XP_005652622.1 – prefoldin subunit 5, Sus scrofa

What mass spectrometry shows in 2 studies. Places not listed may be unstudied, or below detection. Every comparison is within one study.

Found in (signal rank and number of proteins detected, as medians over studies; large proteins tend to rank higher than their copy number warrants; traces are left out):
skeletal muscle; #1100 of 2100 (1 study)
muscle satellite cells; #1300 of 2700 (1 study)
skeletal muscle (upper arm); #1100 of 1600 (1 study)
skeletal muscle (thigh); #1200 of 1700 (1 study)